== Beta-1,4-galactosyltransferase 4 (B4galt4), Rattus norvegicus ==

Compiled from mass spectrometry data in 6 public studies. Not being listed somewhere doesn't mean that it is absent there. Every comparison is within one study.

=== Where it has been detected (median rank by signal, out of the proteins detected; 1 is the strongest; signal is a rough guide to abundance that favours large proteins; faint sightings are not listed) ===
INS-1E cells; rank 1800 of 10000 (1 study)
submandibular gland; rank 3100 of 4700 (1 study)
bone marrow mesenchymal stromal cells; rank 4000 of 7300 (1 study)
neurointermediate lobe of pituitary; rank 4300 of 7400 (2 studies)

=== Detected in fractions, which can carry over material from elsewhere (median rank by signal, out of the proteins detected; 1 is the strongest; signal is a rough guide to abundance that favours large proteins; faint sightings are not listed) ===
INS-1E cells, membranes; rank 970 of 9300 (1 study)
INS-1E cells, nucleus; rank 1900 of 9300 (1 study)

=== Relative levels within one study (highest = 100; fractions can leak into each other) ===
fractions of INS-1E cells: membranes 100, nucleus 55, whole 47

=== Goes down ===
7-day myotubes vs undifferentiated myoblasts — membrane-enriched fraction of rat L6 myoblast cell line differentiated into myotubes — 1.3-fold (n=3)

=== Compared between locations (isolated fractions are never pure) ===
membrane fraction vs total lysate — Rattus norvegicus INS-1E cells — 1.7-fold higher (n=3)